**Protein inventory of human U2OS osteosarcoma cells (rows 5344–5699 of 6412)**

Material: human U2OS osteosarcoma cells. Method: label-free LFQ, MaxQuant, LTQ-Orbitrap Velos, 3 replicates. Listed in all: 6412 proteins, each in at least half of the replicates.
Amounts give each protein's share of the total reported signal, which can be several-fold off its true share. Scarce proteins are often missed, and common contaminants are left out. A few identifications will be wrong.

IDS [P22304]: 9.3 ppm; TTYH3 [Q9C0H2]: 9.3 ppm; LAT2 [Q9GZY6]: 9.3 ppm; MAP9 [Q49MG5]: 9.2 ppm; ICMT [O60725]: 9.2 ppm; LSM6 [P62312]: 9.2 ppm; HID1 [Q8IV36]: 9.2 ppm; NPRL3 [Q12980]: 9.2 ppm; LZTR1 [Q8N653]: 9.2 ppm; MRPS26 [Q9BYN8]: 9.2 ppm; URGCP [Q8TCY9]: 9.2 ppm; SYTL4 [Q96C24]: 9.2 ppm; LIMK1 [P53667]: 9.2 ppm; SAP130 [Q9H0E3]: 9.2 ppm; TMLHE [Q9NVH6]: 9.2 ppm; CHD6 [Q8TD26]: 9.2 ppm; MTRF1L [Q9UGC7]: 9.2 ppm; MT-ND1 [P03886]: 9.2 ppm; MACO1 [Q8N5G2]: 9.1 ppm; CGNL1 [Q0VF96]: 9.1 ppm; OARD1 [Q9Y530]: 9.1 ppm.
TTC17 [Q96AE7]: 9.1 ppm; MAPRE3 [Q9UPY8]: 9.1 ppm; RASA2 [Q15283]: 9.1 ppm; RHBDD2 [Q6NTF9]: 9.1 ppm; GPR107 [Q5VW38]: 9.1 ppm; FMNL2 [Q96PY5]: 9.1 ppm; PSD3 [Q9NYI0]: 9.1 ppm; EVI5 [O60447]: 9.1 ppm; PLCH1 [Q4KWH8]: 9.1 ppm; MRPL27 [Q9P0M9]: 9.1 ppm; SMAD3 [P84022]: 9.1 ppm; PDE4DIP [Q5VU43]: 9.1 ppm; SRCIN1 [Q9C0H9]: 9.1 ppm; TCEAL4 [Q96EI5]: 9 ppm; CENPU [Q71F23]: 9 ppm; TDP1 [Q9NUW8]: 9 ppm; PTK2B [Q14289]: 9 ppm; ITPKC [Q96DU7]: 9 ppm; CD70 [P32970]: 9 ppm; TRAPPC9 [Q96Q05]: 9 ppm; ALKBH7 [Q9BT30]: 9 ppm.
ZBTB10 [Q96DT7]: 9 ppm; ENO3 [P13929]: 8.9 ppm; NCOA2 [Q15596]: 8.9 ppm; PPP1R21 [Q6ZMI0]: 8.9 ppm; EHMT2 [Q96KQ7]: 8.9 ppm; DHX34 [Q14147]: 8.9 ppm; MAP7 [Q14244]: 8.9 ppm; NDUFB5 [O43674]: 8.9 ppm; ATP11A [P98196]: 8.9 ppm; NUDT8 [Q8WV74]: 8.9 ppm; PRR14L [Q5THK1]: 8.9 ppm; TMEM120A [Q9BXJ8]: 8.9 ppm; SIL1 [Q9H173]: 8.9 ppm; MICAL3 [Q7RTP6]: 8.8 ppm; NAV1 [Q8NEY1]: 8.8 ppm; PHF8 [Q9UPP1]: 8.8 ppm; LARP1B [Q659C4]: 8.8 ppm; CCDC91 [Q7Z6B0]: 8.8 ppm; UBE2F [Q969M7]: 8.8 ppm; ATAD2B [Q9ULI0]: 8.8 ppm; BUD13 [Q9BRD0]: 8.8 ppm.
ADGRL2 [O95490]: 8.8 ppm; GALNT1 [Q10472]: 8.8 ppm; FAM169A [Q9Y6X4]: 8.8 ppm; MBIP [Q9NS73]: 8.8 ppm; IKBKB [O14920]: 8.7 ppm; CEP128 [Q6ZU80]: 8.7 ppm; PUS10 [Q3MIT2]: 8.7 ppm; ANKRD27 [Q96NW4]: 8.7 ppm; KIF16B [Q96L93]: 8.7 ppm; TADA1 [Q96BN2]: 8.7 ppm; SESN2 [P58004]: 8.7 ppm; ABL1 [P00519]: 8.7 ppm; MTHFR [P42898]: 8.7 ppm; STX6 [O43752]: 8.7 ppm; MBTD1 [Q05BQ5]: 8.7 ppm; TMEM50A [O95807]: 8.7 ppm; PNKP [Q96T60]: 8.7 ppm; SRR [Q9GZT4]: 8.7 ppm; ZFHX3 [Q15911]: 8.7 ppm; RASA3 [Q14644]: 8.6 ppm; HECTD4 [Q9Y4D8]: 8.6 ppm.
BAG1 [Q99933]: 8.6 ppm; DLC1 [Q96QB1]: 8.6 ppm; SLC26A6 [Q9BXS9]: 8.6 ppm; VMA21 [Q3ZAQ7]: 8.6 ppm; SNX11 [Q9Y5W9]: 8.6 ppm; LENG8 [Q96PV6]: 8.6 ppm; GOLM1 [Q8NBJ4]: 8.6 ppm; KANSL1 [Q7Z3B3]: 8.6 ppm; CHST14 [Q8NCH0]: 8.5 ppm; DDX60 [Q8IY21]: 8.5 ppm; EXOSC1 [Q9Y3B2]: 8.5 ppm; MRPL51 [Q4U2R6]: 8.5 ppm; NR2F2 [P24468]: 8.5 ppm; LRRC8D [Q7L1W4]: 8.5 ppm; ST3GAL1 [Q11201]: 8.5 ppm; LRRC14 [Q15048]: 8.5 ppm; ZFYVE19 [Q96K21]: 8.4 ppm; SFR1 [Q86XK3]: 8.4 ppm; SCAF1 [Q9H7N4]: 8.4 ppm; NUDT19 [A8MXV4]: 8.4 ppm; EFNA5 [P52803]: 8.4 ppm.
CTBS [Q01459]: 8.4 ppm; MIER2 [Q8N344]: 8.4 ppm; MCM10 [Q7L590]: 8.4 ppm; GALNT3 [Q14435]: 8.4 ppm; CGAS [Q8N884]: 8.4 ppm; DVL1/DVL1P1 [O14640]: 8.4 ppm; CDYL [Q9Y232]: 8.4 ppm; RSL24D1 [Q9UHA3]: 8.4 ppm; CENPB [P07199]: 8.4 ppm; EXOSC4 [Q9NPD3]: 8.4 ppm; COL18A1 [P39060]: 8.4 ppm; CCDC43 [Q96MW1]: 8.4 ppm; PEX1 [O43933]: 8.3 ppm; SLC30A5 [Q8TAD4]: 8.3 ppm; ACP2 [P11117]: 8.3 ppm; SMIM12 [Q96EX1]: 8.3 ppm; NCKIPSD [Q9NZQ3]: 8.3 ppm; AMDHD2 [Q9Y303]: 8.3 ppm; ZHX2 [Q9Y6X8]: 8.3 ppm; FADD [Q13158]: 8.3 ppm; FAM241A [Q8N8J7]: 8.3 ppm.
EIF1B [O60739]: 8.3 ppm; CYRIA [Q9H0Q0]: 8.3 ppm; OBI1 [Q5W0B1]: 8.3 ppm; FAM177A1 [Q8N128]: 8.3 ppm; ZNF800 [Q2TB10]: 8.3 ppm; PLCL2 [Q9UPR0]: 8.3 ppm; KIF6 [Q6ZMV9]: 8.3 ppm; TCF12 [Q99081]: 8.3 ppm; JMJD7/PLA2G4B [P0C870]: 8.2 ppm; MRPL33 [O75394]: 8.2 ppm; TBC1D17 [Q9HA65]: 8.2 ppm; NHLRC3 [Q5JS37]: 8.2 ppm; EIPR1 [Q53HC9]: 8.2 ppm; PWWP2A [Q96N64]: 8.2 ppm; ATP5F1E/ATP5F1EP2 [P56381]: 8.2 ppm; USP42 [Q9H9J4]: 8.1 ppm; STX17 [P56962]: 8.1 ppm; NFIB [O00712]: 8.1 ppm; APOE [P02649]: 8.1 ppm; FOXK2 [Q01167]: 8.1 ppm; PUS7L [Q9H0K6]: 8.1 ppm.
FAM193A [P78312]: 8.1 ppm; ENTPD5 [O75356]: 8.1 ppm; EMC9 [Q9Y3B6]: 8.1 ppm; FPGT [O14772]: 8.1 ppm; ANTXR2 [P58335]: 8.1 ppm; TSPAN6 [O43657]: 8.1 ppm; DNMT3A [Q9Y6K1]: 8.1 ppm; C9orf72 [Q96LT7]: 8.1 ppm; TMOD1 [P28289]: 8 ppm; WDR35 [Q9P2L0]: 8 ppm; CARS2 [Q9HA77]: 8 ppm; SPG11 [Q96JI7]: 8 ppm; RXRA/RXRG [P19793]: 8 ppm; RILPL1 [Q5EBL4]: 8 ppm; RHOB [P62745]: 8 ppm; SLC25A16 [P16260]: 8 ppm; CCDC117 [Q8IWD4]: 8 ppm; SLC6A8 [P48029]: 8 ppm; FBH1 [Q8NFZ0]: 8 ppm; FAIM [Q9NVQ4]: 8 ppm; TYW1/TYW1B [Q9NV66]: 8 ppm.
FLYWCH2 [Q96CP2]: 8 ppm; PUS3 [Q9BZE2]: 8 ppm; ABCC5 [O15440]: 7.9 ppm; MYO10 [Q9HD67]: 7.9 ppm; PRKACB [P22694]: 7.9 ppm; MBD4 [O95243]: 7.9 ppm; COBLL1 [Q53SF7]: 7.9 ppm; NFATC2IP [Q8NCF5]: 7.9 ppm; ZNF217 [O75362]: 7.9 ppm; TUBE1 [Q9UJT0]: 7.8 ppm; CCN2 [P29279]: 7.8 ppm; MON1B [Q7L1V2]: 7.8 ppm; MBLAC2 [Q68D91]: 7.8 ppm; HAUS6 [Q7Z4H7]: 7.8 ppm; RNF168 [Q8IYW5]: 7.8 ppm; RNF139 [Q8WU17]: 7.8 ppm; LPCAT2 [Q7L5N7]: 7.8 ppm; GLIPR1 [P48060]: 7.8 ppm; PRMT9 [Q6P2P2]: 7.8 ppm; RALGAPB [Q86X10]: 7.8 ppm; CHAF1B [Q13112]: 7.7 ppm.
TOR4A [Q9NXH8]: 7.7 ppm; AGPAT1 [Q99943]: 7.7 ppm; WWP2 [O00308]: 7.7 ppm; ITM2B [Q9Y287]: 7.7 ppm; CAMK1D [Q8IU85]: 7.7 ppm; BTN2A1 [Q7KYR7]: 7.7 ppm; PKN3 [Q6P5Z2]: 7.7 ppm; WDR91 [A4D1P6]: 7.7 ppm; TERF1 [P54274]: 7.7 ppm; NRDE2 [Q9H7Z3]: 7.7 ppm; BRF1 [Q92994]: 7.7 ppm; PGPEP1 [Q9NXJ5]: 7.7 ppm; MGAT5 [Q09328]: 7.6 ppm; HACL1 [Q9UJ83]: 7.6 ppm; PRKAR2B [P31323]: 7.6 ppm; WLS [Q5T9L3]: 7.5 ppm; GHDC [Q8N2G8]: 7.5 ppm; PLEKHF2 [Q9H8W4]: 7.5 ppm; DGKE [P52429]: 7.5 ppm; NRBF2 [Q96F24]: 7.5 ppm; DCBLD2 [Q96PD2]: 7.5 ppm.
WWTR1 [Q9GZV5]: 7.5 ppm; IFRD1 [O00458]: 7.5 ppm; CNST [Q6PJW8]: 7.5 ppm; PDF [Q9HBH1]: 7.4 ppm; TATDN3 [Q17R31]: 7.4 ppm; MOXD1 [Q6UVY6]: 7.4 ppm; MYO19 [Q96H55]: 7.4 ppm; TAF10 [Q12962]: 7.4 ppm; ZNG1A/ZNG1B/ZNG1C/… [Q9BRT8]: 7.4 ppm; AP4B1 [Q9Y6B7]: 7.4 ppm; NDUFAF1 [Q9Y375]: 7.4 ppm; ENPP4 [Q9Y6X5]: 7.4 ppm; L3MBTL2 [Q969R5]: 7.4 ppm; CARNMT1 [Q8N4J0]: 7.4 ppm; CENPQ [Q7L2Z9]: 7.4 ppm; STRA6 [Q9BX79]: 7.4 ppm; NFXL1 [Q6ZNB6]: 7.4 ppm; CPE [P16870]: 7.4 ppm; IFT172 [Q9UG01]: 7.4 ppm; LSM7 [Q9UK45]: 7.4 ppm; MCM3AP [O60318]: 7.3 ppm.
ID1 [P41134]: 7.3 ppm; FARP1 [Q9Y4F1]: 7.3 ppm; ARL15 [Q9NXU5]: 7.3 ppm; REL [Q04864]: 7.3 ppm; GPC6 [Q9Y625]: 7.3 ppm; PIK3CB [P42338]: 7.3 ppm; CTU1 [Q7Z7A3]: 7.3 ppm; ITPR2 [Q14571]: 7.3 ppm; SEPHS2 [Q99611]: 7.3 ppm; CMTR2 [Q8IYT2]: 7.2 ppm; R3HCC1 [Q9Y3T6]: 7.2 ppm; ISCU [Q9H1K1]: 7.2 ppm; CLTCL1 [P53675]: 7.2 ppm; RETREG2 [Q8NC44]: 7.2 ppm; RIPOR2 [Q9Y4F9]: 7.2 ppm; CHD9 [Q3L8U1]: 7.2 ppm; LBH [Q53QV2]: 7.2 ppm; PPCDC [Q96CD2]: 7.2 ppm; SLC9A1 [P19634]: 7.2 ppm; PCGF5 [Q86SE9]: 7.2 ppm; CYLD [Q9NQC7]: 7.2 ppm.
ITPR1 [Q14643]: 7.2 ppm; CDK16 [Q00536]: 7.1 ppm; WDR83 [Q9BRX9]: 7.1 ppm; NRF1 [Q16656]: 7.1 ppm; CAMK4 [Q16566]: 7.1 ppm; TXNIP [Q9H3M7]: 7.1 ppm; NOVA2 [Q9UNW9]: 7.1 ppm; SOWAHC [Q53LP3]: 7.1 ppm; MZT2B/MZT2A [Q6NZ67]: 7.1 ppm; SNRK [Q9NRH2]: 7.1 ppm; MND1 [Q9BWT6]: 7.1 ppm; ABHD17B [Q5VST6]: 7.1 ppm; C1GALT1C1 [Q96EU7]: 7 ppm; NUBP1 [P53384]: 7 ppm; RFLNB [Q8N5W9]: 7 ppm; ACTR6 [Q9GZN1]: 7 ppm; MBD1 [Q9UIS9]: 7 ppm; PHYH [O14832]: 7 ppm; SENP2 [Q9HC62]: 7 ppm; UQCR10 [Q9UDW1]: 7 ppm; NEK4 [P51957]: 7 ppm.
AADAT [Q8N5Z0]: 7 ppm; PLEKHA1 [Q9HB21]: 7 ppm; SSX2IP [Q9Y2D8]: 7 ppm; CD109 [Q6YHK3]: 7 ppm; BCKDHB [P21953]: 7 ppm; SCO2 [O43819]: 7 ppm; MARK3 [P27448]: 6.9 ppm; R3HDM1 [Q15032]: 6.9 ppm; BANP [Q8N9N5]: 6.9 ppm; NCOA6 [Q14686]: 6.9 ppm; SGSH [P51688]: 6.9 ppm; PFKFB3 [Q16875]: 6.9 ppm; SENP7 [Q9BQF6]: 6.9 ppm; KIF14 [Q15058]: 6.9 ppm; ATAD5 [Q96QE3]: 6.9 ppm; RPP25L [Q8N5L8]: 6.9 ppm; IGF1R [P08069]: 6.9 ppm; RPUSD3 [Q6P087]: 6.9 ppm; KLHL18 [O94889]: 6.9 ppm; SP1 [P08047]: 6.9 ppm; ARHGEF10L [Q9HCE6]: 6.9 ppm.
KCTD12 [Q96CX2]: 6.9 ppm; PAXIP1 [Q6ZW49]: 6.9 ppm; PCBD2 [Q9H0N5]: 6.8 ppm; CNOT6 [Q9ULM6]: 6.8 ppm; BEND3 [Q5T5X7]: 6.8 ppm; NDUFAF6 [Q330K2]: 6.8 ppm; INPP5B [P32019]: 6.8 ppm; MTM1 [Q13496]: 6.8 ppm; POLG2 [Q9UHN1]: 6.8 ppm; CHRAC1 [Q9NRG0]: 6.8 ppm; TMED3 [Q9Y3Q3]: 6.8 ppm; NDUFAF7 [Q7L592]: 6.8 ppm; SLC44A1 [Q8WWI5]: 6.8 ppm; CAMKK2 [Q96RR4]: 6.8 ppm; ZBTB40 [Q9NUA8]: 6.8 ppm; CHCHD1 [Q96BP2]: 6.8 ppm; GATAD1 [Q8WUU5]: 6.7 ppm; TAF1B [Q53T94]: 6.7 ppm; SDR39U1 [Q9NRG7]: 6.7 ppm; PRNP [P04156]: 6.7 ppm; DERL2 [Q9GZP9]: 6.7 ppm.
STAP2 [Q9UGK3]: 6.7 ppm; METTL26 [Q96S19]: 6.7 ppm; BUB1 [O43683]: 6.7 ppm; BTD [P43251]: 6.7 ppm; OAS3 [Q9Y6K5]: 6.7 ppm; MTG2 [Q9H4K7]: 6.7 ppm; KIF1C [O43896]: 6.7 ppm; CLN5 [O75503]: 6.7 ppm; PCMTD1 [Q96MG8]: 6.7 ppm; ASAP2 [O43150]: 6.7 ppm; SURF1 [Q15526]: 6.7 ppm; PDK3 [Q15120]: 6.7 ppm; TOM1L2 [Q6ZVM7]: 6.7 ppm; MB [Q8WVH6]: 6.7 ppm; MPV17L2 [Q567V2]: 6.7 ppm; ATP9A [O75110]: 6.7 ppm; KBTBD6 [Q86V97]: 6.6 ppm; BCAR3 [O75815]: 6.6 ppm; TDRD3 [Q9H7E2]: 6.6 ppm; TMEM126B [Q8IUX1]: 6.6 ppm; GIT2 [Q14161]: 6.6 ppm.
DDHD2 [O94830]: 6.6 ppm; TMEM263 [Q8WUH6]: 6.6 ppm; TTF1 [Q15361]: 6.6 ppm; DIPK2A [Q8NDZ4]: 6.6 ppm; MED13 [Q9UHV7]: 6.6 ppm; TARBP2 [Q15633]: 6.6 ppm; TRIM22 [Q8IYM9]: 6.6 ppm; TGFBR2 [P37173]: 6.6 ppm; RAD17 [O75943]: 6.6 ppm; IFT122 [Q9HBG6]: 6.5 ppm; HMGXB4 [Q9UGU5]: 6.5 ppm; TSPAN14 [Q8NG11]: 6.5 ppm; ANTXR1 [Q9H6X2]: 6.5 ppm; RMI2 [Q96E14]: 6.5 ppm; ABHD6 [Q9BV23]: 6.5 ppm; NUP42 [O15504]: 6.5 ppm; KIF5C [O60282]: 6.4 ppm; C9JQM5: 6.4 ppm; OMA1 [Q96E52]: 6.4 ppm; ANKMY2 [Q8IV38]: 6.4 ppm.